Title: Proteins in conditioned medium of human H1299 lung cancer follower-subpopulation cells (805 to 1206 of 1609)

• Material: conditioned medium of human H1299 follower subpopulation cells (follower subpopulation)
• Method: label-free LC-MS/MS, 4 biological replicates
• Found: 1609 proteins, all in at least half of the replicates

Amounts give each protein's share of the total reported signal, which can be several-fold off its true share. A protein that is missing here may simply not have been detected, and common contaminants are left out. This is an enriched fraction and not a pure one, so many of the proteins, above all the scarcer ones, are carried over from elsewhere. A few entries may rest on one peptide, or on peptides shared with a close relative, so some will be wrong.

SRRT [Q9BXP5]: 150 ppm; HSBP1 [O75506]: 150 ppm; MAN2A1 [Q16706]: 150 ppm; PDAP1 [Q13442]: 150 ppm; G3BP2 [Q9UN86]: 150 ppm; PTPRK [Q15262]: 150 ppm; XPO1 [O14980]: 140 ppm; API5 [Q9BZZ5]: 140 ppm; GNAI2 [P04899]: 140 ppm; GNPDA2 [Q8TDQ7]: 140 ppm; FEN1 [P39748]: 140 ppm; SF3B2 [Q13435]: 140 ppm; PCBD1 [P61457]: 140 ppm, seen in 3 of 4; VEGFC [P49767]: 140 ppm; GRB2 [P62993]: 140 ppm; UBQLN2 [Q9UHD9]: 140 ppm; TCOF1 [Q13428]: 140 ppm; CTSF [Q9UBX1]: 140 ppm; KHDRBS1 [Q07666]: 140 ppm, seen in 3 of 4; RANGAP1 [P46060]: 140 ppm; PSMC4 [P43686]: 140 ppm; IMPDH2 [P12268]: 140 ppm; NID2 [Q14112]: 140 ppm; JPT1 [Q9UK76]: 140 ppm; MARS1 [P56192]: 140 ppm, seen in 3 of 4; VASN [Q6EMK4]: 140 ppm; SPZ1 [Q9BXG8]: 140 ppm, seen in 3 of 4; SF3A1 [Q15459]: 140 ppm.
CORO1C [Q9ULV4]: 140 ppm, seen in 3 of 4; EEF1A2 [Q05639]: 140 ppm; VBP1 [P61758]: 140 ppm; PSMD4 [P55036]: 140 ppm; IL1RAP [Q9NPH3]: 140 ppm; RPE [Q96AT9]: 140 ppm, seen in 3 of 4; DDAH2 [O95865]: 140 ppm; LAGE3 [Q14657]: 140 ppm; AIMP1 [Q12904]: 140 ppm; CHID1 [Q9BWS9]: 140 ppm, seen in 3 of 4; FAT1 [Q14517]: 140 ppm; GART [P22102]: 140 ppm; COX17 [Q14061]: 140 ppm, seen in 3 of 4; NELL2 [Q99435]: 140 ppm; CD2AP [Q9Y5K6]: 140 ppm; CLTA [P09496]: 140 ppm; DDAH1 [O94760]: 140 ppm; SQSTM1 [Q13501]: 140 ppm; EWSR1 [Q01844]: 140 ppm; MAGED2 [Q9UNF1]: 140 ppm; CNN2 [Q99439]: 140 ppm; ANP32E [Q9BTT0]: 130 ppm; UFM1 [P61960]: 130 ppm; ALDOC [P09972]: 130 ppm, seen in 3 of 4; DYNLRB1/DYNLRB2 [Q9NP97]: 130 ppm; PRMT5 [O14744]: 130 ppm; MYH2/MYH8/MYH13/… [Q9UKX2]: 130 ppm; IARS1 [P41252]: 130 ppm.
APRT [P07741]: 130 ppm; GRHPR [Q9UBQ7]: 130 ppm; RPL5 [P46777]: 130 ppm; EPRS1 [P07814]: 130 ppm; PEA15 [Q15121]: 130 ppm; MCM3 [P25205]: 130 ppm; RBM25 [P49756]: 130 ppm, seen in 3 of 4; MYEF2 [Q9P2K5]: 130 ppm; KRT18 [P05783]: 130 ppm; ARPC5L [Q9BPX5]: 130 ppm; PAFAH1B2 [P68402]: 130 ppm; LAP3 [P28838]: 130 ppm; ACTR2 [P61160]: 130 ppm; CAVIN1 [Q6NZI2]: 130 ppm; PCOLCE2 [Q9UKZ9]: 130 ppm; PNN [Q9H307]: 130 ppm; NANS [Q9NR45]: 130 ppm; PPP1CB [P62140]: 130 ppm; LIPA [P38571]: 130 ppm; PM20D2 [Q8IYS1]: 130 ppm; DPYSL2 [Q16555]: 130 ppm; SSRP1 [Q08945]: 130 ppm; EXT2 [Q93063]: 130 ppm; JPT2 [Q9H910]: 130 ppm; RTCB [Q9Y3I0]: 130 ppm; ISOC1 [Q96CN7]: 130 ppm; PPP1R12A [O14974]: 130 ppm, seen in 3 of 4; ARPC4 [P59998]: 130 ppm.
PSMC5 [P62195]: 130 ppm; DAZAP1 [Q96EP5]: 130 ppm; RARS1 [P54136]: 130 ppm; PFKP [Q01813]: 130 ppm; LSM2 [Q9Y333]: 120 ppm; FH [P07954]: 120 ppm; LUC7L3 [O95232]: 120 ppm; UBE2I [P63279]: 120 ppm; KIF5B [P33176]: 120 ppm; ITPA [Q9BY32]: 120 ppm; MYH10 [P35580]: 120 ppm; RPL26L1/RPL26 [Q9UNX3]: 120 ppm, seen in 3 of 4; RRP9 [O43818]: 120 ppm; DDX17 [Q92841]: 120 ppm; PPM1G [O15355]: 120 ppm; RPL22 [P35268]: 120 ppm; RPS15A [P62244]: 120 ppm; LAMC2 [Q13753]: 120 ppm; H1-3 [P16402]: 120 ppm, seen in 3 of 4; NEU1 [Q99519]: 120 ppm; HGS [O14964]: 120 ppm; RAB1B [Q9H0U4]: 120 ppm; MACROH2A1 [O75367]: 120 ppm; PSME2 [Q9UL46]: 120 ppm; FURIN [P09958]: 120 ppm; AKR1B1 [P15121]: 120 ppm; PYGB [P11216]: 120 ppm; MYG1 [Q9HB07]: 120 ppm.
MAP2K2 [P36507]: 120 ppm; TRIM25 [Q14258]: 120 ppm; CARHSP1 [Q9Y2V2]: 120 ppm; BACE1 [P56817]: 120 ppm, seen in 2 of 4; AMIGO2 [Q86SJ2]: 120 ppm, seen in 3 of 4; PPP4C [P60510]: 120 ppm; RPS6 [P62753]: 120 ppm; NAA10 [P41227]: 120 ppm, seen in 3 of 4; CSNK2B [P67870]: 120 ppm, seen in 3 of 4; COPB2 [P35606]: 120 ppm; DKC1 [O60832]: 120 ppm; RPL3 [P39023]: 120 ppm; AP1B1 [Q10567]: 120 ppm; ZFAND1 [Q8TCF1]: 120 ppm; SORD [Q00796]: 120 ppm; DNAJC9 [Q8WXX5]: 120 ppm; MCM4 [P33991]: 110 ppm; PAWR [Q96IZ0]: 110 ppm; AK1 [P00568]: 110 ppm; HMGB2 [P26583]: 110 ppm; RPS11 [P62280]: 110 ppm; EIF2A [Q9BY44]: 110 ppm; ZC3H15 [Q8WU90]: 110 ppm; PRKDC [P78527]: 110 ppm; TSPYL5 [Q86VY4]: 110 ppm; ALDH9A1 [P49189]: 110 ppm; EPHA2 [P29317]: 110 ppm; PSMC2 [P35998]: 110 ppm.
LAMP1 [P11279]: 110 ppm, seen in 3 of 4; YTHDF3 [Q7Z739]: 110 ppm; NOP58 [Q9Y2X3]: 110 ppm; FTSJ3 [Q8IY81]: 110 ppm; RPS17 [P08708]: 110 ppm, seen in 2 of 4; DCTN1 [Q14203]: 110 ppm; RCC1 [P18754]: 110 ppm; DDX1 [Q92499]: 110 ppm; NUDT1 [P36639]: 110 ppm; TACC3 [Q9Y6A5]: 110 ppm; TCEA1 [P23193]: 110 ppm; ARPC1B [O15143]: 110 ppm; DCTN2 [Q13561]: 110 ppm; HLA-A/HLA-H [P04439]: 110 ppm; ADAMTS3 [O15072]: 110 ppm, seen in 3 of 4; DNAJA2 [O60884]: 110 ppm; ERAP1 [Q9NZ08]: 110 ppm; PPP1R18 [Q6NYC8]: 110 ppm; PARP1 [P09874]: 110 ppm; ECM1 [Q16610]: 110 ppm; IPO7 [O95373]: 110 ppm; SLC38A10 [Q9HBR0]: 110 ppm; P3H1 [Q32P28]: 110 ppm, seen in 2 of 4; TTC1 [Q99614]: 110 ppm; DSC2 [Q02487]: 110 ppm; ULBP2 [Q9BZM5]: 110 ppm; EVA1B [Q9NVM1]: 110 ppm, seen in 3 of 4; NMT1 [P30419]: 110 ppm, seen in 3 of 4.
PPIL1 [Q9Y3C6]: 110 ppm, seen in 3 of 4; THOP1 [P52888]: 110 ppm; ACTL6A [O96019]: 110 ppm; CARS1 [P49589]: 110 ppm; THSD4 [Q6ZMP0]: 110 ppm; BUB3 [O43684]: 110 ppm; SRRM1 [Q8IYB3]: 110 ppm; EIF3A [Q14152]: 100 ppm; SND1 [Q7KZF4]: 100 ppm; ZNF326 [Q5BKZ1]: 100 ppm; HNRNPUL2 [Q1KMD3]: 100 ppm; UBE2A [P49459]: 100 ppm; PCBP2/PCBP3 [Q15366]: 100 ppm; SRSF7 [Q16629]: 100 ppm; POLR2H [P52434]: 100 ppm, seen in 3 of 4; ZRANB2 [O95218]: 100 ppm; RPL9 [P32969]: 100 ppm; CTBS [Q01459]: 100 ppm; CORO1B [Q9BR76]: 100 ppm; LAMB2 [P55268]: 100 ppm; MT1X [P80297]: 100 ppm, seen in 3 of 4; PQBP1 [O60828]: 100 ppm; SRSF9 [Q13242]: 100 ppm; YARS1 [P54577]: 100 ppm; AP1M1 [Q9BXS5]: 100 ppm; DNASE2 [O00115]: 100 ppm, seen in 3 of 4; HP1BP3 [Q5SSJ5]: 100 ppm, seen in 3 of 4; GALNS [P34059]: 100 ppm.
SLK [Q9H2G2]: 100 ppm; APEH [P13798]: 100 ppm; EIF4G2 [P78344]: 100 ppm; RAD21 [O60216]: 100 ppm; SBDS [Q9Y3A5]: 100 ppm; SDC1 [P18827]: 99 ppm, seen in 3 of 4; CAPNS1 [P04632]: 99 ppm; CSTF2 [P33240]: 99 ppm; VEGFA [P15692]: 99 ppm; NAPA [P54920]: 99 ppm; CIAPIN1 [Q6FI81]: 99 ppm, seen in 3 of 4; PSMF1 [Q92530]: 99 ppm; SUMO1P1/SUMO1 [G2XKQ0]: 98 ppm; COPA [P53621]: 98 ppm; SH3KBP1 [Q96B97]: 97 ppm; HBS1L [Q9Y450]: 97 ppm; TPR [P12270]: 97 ppm; RAB1A [P62820]: 97 ppm, seen in 3 of 4; PDE6D [O43924]: 97 ppm; RAB2A [P61019]: 97 ppm; PXN [P49023]: 97 ppm; ICAM1 [P05362]: 96 ppm, seen in 2 of 4; ARPC5 [O15511]: 96 ppm; ATXN2L [Q8WWM7]: 96 ppm; ELOC [Q15369]: 95 ppm; DHX15 [O43143]: 95 ppm; FKBP5 [Q13451]: 95 ppm, seen in 3 of 4; PAPOLA [P51003]: 94 ppm, seen in 3 of 4.
TFPI2 [P48307]: 94 ppm; PPP4R2 [Q9NY27]: 94 ppm; COPS6 [Q7L5N1]: 94 ppm; DLST [P36957]: 94 ppm, seen in 3 of 4; ITGAV [P06756]: 93 ppm; IGFBP3 [P17936]: 93 ppm, seen in 3 of 4; SEPTIN11 [Q9NVA2]: 93 ppm; CIAO1 [O76071]: 93 ppm, seen in 3 of 4; LARP1 [Q6PKG0]: 92 ppm; IL6ST [P40189]: 92 ppm; NUDT2 [P50583]: 92 ppm; CCDC124 [Q96CT7]: 92 ppm; ENSA [O43768]: 92 ppm, seen in 3 of 4; TMOD3 [Q9NYL9]: 92 ppm; NOLC1 [Q14978]: 92 ppm, seen in 3 of 4; MGAT5 [Q09328]: 91 ppm; RPA1 [P27694]: 91 ppm; EFTUD2 [Q15029]: 91 ppm; FUCA1 [P04066]: 91 ppm; MRPS31 [Q92665]: 91 ppm; ENY2 [Q9NPA8]: 91 ppm; SEZ6L2 [Q6UXD5]: 91 ppm; PPP5C [P53041]: 90 ppm; TWSG1 [Q9GZX9]: 90 ppm; OLFM1 [Q99784]: 90 ppm, seen in 2 of 4; EDF1 [O60869]: 90 ppm; ARHGAP1 [Q07960]: 90 ppm; BAG2 [O95816]: 90 ppm.
SNRPN/SNRPB [P63162]: 89 ppm; IL13RA2 [Q14627]: 89 ppm; RPL23A [P62750]: 89 ppm; DPP9 [Q86TI2]: 89 ppm, seen in 3 of 4; TOP2A [P11388]: 89 ppm; SLC38A2 [Q96QD8]: 89 ppm; SUPT16H [Q9Y5B9]: 88 ppm; SNRNP70 [P08621]: 88 ppm; PPIL3 [Q9H2H8]: 88 ppm; NT5DC1 [Q5TFE4]: 88 ppm; ACO1 [P21399]: 88 ppm; ARRDC1 [Q8N5I2]: 88 ppm; TAX1BP3 [O14907]: 87 ppm, seen in 3 of 4; TP53I3 [Q53FA7]: 87 ppm, seen in 2 of 4; PCDHGA3 [Q9Y5H0]: 87 ppm; CAD [P27708]: 87 ppm; ACYP1 [P07311]: 87 ppm; SNX3 [O60493]: 86 ppm; UBAP2L [Q14157]: 86 ppm; ARCN1 [P48444]: 86 ppm; GLA [P06280]: 86 ppm; CTSZ [Q9UBR2]: 86 ppm; ADI1 [Q9BV57]: 86 ppm, seen in 3 of 4; ATP5F1A [P25705]: 86 ppm; DCTPP1 [Q9H773]: 85 ppm; MRC2 [Q9UBG0]: 85 ppm; PPP3CA/PPP3CB [Q08209]: 85 ppm; EEF1E1 [O43324]: 85 ppm, seen in 3 of 4.
PPP1R7 [Q15435]: 84 ppm; PLAA [Q9Y263]: 84 ppm, seen in 3 of 4; NME2P1 [O60361]: 84 ppm; PLXNB2 [O15031]: 84 ppm; LARS1 [Q9P2J5]: 84 ppm, seen in 3 of 4; SEMA3A [Q14563]: 84 ppm, seen in 3 of 4; PDLIM7 [Q9NR12]: 84 ppm; GALNT7 [Q86SF2]: 83 ppm; VAT1 [Q99536]: 83 ppm; RPS9 [P46781]: 83 ppm; LYAR [Q9NX58]: 83 ppm; GNB1 [P62873]: 83 ppm; AIMP2 [Q13155]: 83 ppm, seen in 2 of 4; GBA1 [P04062]: 83 ppm; XPNPEP1 [Q9NQW7]: 82 ppm; THRAP3 [Q9Y2W1]: 82 ppm; TCN2 [P20062]: 82 ppm; SRRM2 [Q9UQ35]: 82 ppm, seen in 3 of 4; C6orf120 [Q7Z4R8]: 82 ppm; PPP1CA [P62136]: 82 ppm; GEMIN7 [Q9H840]: 82 ppm; WDR77 [Q9BQA1]: 82 ppm, seen in 3 of 4; PDCL3 [Q9H2J4]: 81 ppm; LSM1 [O15116]: 81 ppm; GRPEL1 [Q9HAV7]: 81 ppm; CHMP4A [Q9BY43]: 81 ppm, seen in 3 of 4; EPHB4 [P54760]: 81 ppm; KRT8 [P05787]: 81 ppm.
DNAAF5 [Q86Y56]: 81 ppm, seen in 3 of 4; NQO1 [P15559]: 81 ppm, seen in 3 of 4; LSR [Q86X29]: 81 ppm, seen in 3 of 4; CNPY2 [Q9Y2B0]: 80 ppm; PTPN11 [Q06124]: 80 ppm; NUMA1 [Q14980]: 80 ppm; SNRPD3 [P62318]: 80 ppm, seen in 2 of 4; SNRPA1 [P09661]: 80 ppm; CRISPLD1 [Q9H336]: 80 ppm, seen in 3 of 4; GALNT6 [Q8NCL4]: 79 ppm; UBE2B [P63146]: 79 ppm, seen in 3 of 4; CYCS [P99999]: 79 ppm, seen in 2 of 4; GYG1 [P46976]: 79 ppm; PGM1 [P36871]: 79 ppm; EIF3L [Q9Y262]: 79 ppm; RPS2 [P15880]: 79 ppm; ST8SIA4 [Q92187]: 79 ppm; DNM1L [O00429]: 78 ppm; SRP9 [P49458]: 78 ppm, seen in 3 of 4; CBR1 [P16152]: 78 ppm; CPNE8/CPNE9/CPNE5 [Q86YQ8]: 78 ppm; CHLSN [Q9BRJ6]: 78 ppm, seen in 3 of 4; ARL3 [P36405]: 78 ppm, seen in 3 of 4; DNAJB6 [O75190]: 78 ppm, seen in 3 of 4; ENO2 [P09104]: 78 ppm; PPT1 [P50897]: 78 ppm; PNPO [Q9NVS9]: 78 ppm, seen in 2 of 4; GSPT1 [P15170]: 78 ppm.
C11orf54 [Q9H0W9]: 78 ppm; RAP2B/RAP2C/RAP2A [P61225]: 77 ppm; VCAN [P13611]: 77 ppm, seen in 2 of 4; SNRNP200 [O75643]: 77 ppm; RAB11B/RAB11A [Q15907]: 77 ppm; DPP7 [Q9UHL4]: 77 ppm; CPSF6 [Q16630]: 77 ppm, seen in 3 of 4; SNX5 [Q9Y5X3]: 77 ppm; VAPB [O95292]: 77 ppm; CSDE1 [O75534]: 77 ppm; GIPC1 [O14908]: 76 ppm; BAIAP2L1 [Q9UHR4]: 76 ppm; PGM3 [O95394]: 76 ppm; KIF11 [P52732]: 76 ppm, seen in 2 of 4; RAC1/RAC3/RAC2 [P63000]: 75 ppm, seen in 2 of 4; ATXN7L3B [Q96GX2]: 75 ppm; USP10 [Q14694]: 75 ppm; COPS2 [P61201]: 75 ppm, seen in 3 of 4; RPL13 [P26373]: 75 ppm; OLFML2A [Q68BL7]: 75 ppm; CAPN2 [P17655]: 75 ppm; ARMT1 [Q9H993]: 75 ppm, seen in 3 of 4; SRPX2 [O60687]: 74 ppm, seen in 3 of 4; MEPCE [Q7L2J0]: 74 ppm; LIMA1 [Q9UHB6]: 74 ppm; CTSL [P07711]: 74 ppm, seen in 3 of 4; SMARCC2 [Q8TAQ2]: 74 ppm; LGALS3 [P17931]: 74 ppm.
DR1 [Q01658]: 74 ppm, seen in 3 of 4; MAP2K1 [Q02750]: 74 ppm; HNRNPUL1 [Q9BUJ2]: 74 ppm; SEC13 [P55735]: 73 ppm; TPP2 [P29144]: 73 ppm; ACIN1 [Q9UKV3]: 73 ppm; SPC24 [Q8NBT2]: 73 ppm, seen in 3 of 4; RIDA [P52758]: 73 ppm; FAM9C [Q8IZT9]: 73 ppm; NAP1L4 [Q99733]: 73 ppm; EIF3D [O15371]: 73 ppm, seen in 3 of 4; GBE1 [Q04446]: 73 ppm; ECI1 [P42126]: 73 ppm; NIT2 [Q9NQR4]: 73 ppm; AIFM1 [O95831]: 72 ppm; PAIP1 [Q9H074]: 72 ppm, seen in 3 of 4; SMAP [O00193]: 72 ppm; SLC16A1 [P53985]: 72 ppm; MYOF [Q9NZM1]: 72 ppm, seen in 3 of 4; COPE [O14579]: 72 ppm; RPL11 [P62913]: 72 ppm, seen in 3 of 4; GFPT1 [Q06210]: 71 ppm; EIF3F [O00303]: 71 ppm, seen in 3 of 4; PREP [P48147]: 71 ppm; MPZL1 [O95297]: 71 ppm; PITPNA [Q00169]: 71 ppm; HIKESHI [Q53FT3]: 71 ppm; LETM1 [O95202]: 71 ppm.
ZC3H18 [Q86VM9]: 71 ppm; HNRNPH3 [P31942]: 71 ppm, seen in 3 of 4; LOXL1 [Q08397]: 71 ppm, seen in 3 of 4; CTNNB1 [P35222]: 71 ppm; DPYSL3 [Q14195]: 71 ppm, seen in 3 of 4; COPS4 [Q9BT78]: 71 ppm; ACOT1/ACOT2 [Q86TX2]: 70 ppm; VPS29 [Q9UBQ0]: 70 ppm, seen in 3 of 4; PIN1 [Q13526]: 70 ppm; PPP1R8 [Q12972]: 70 ppm.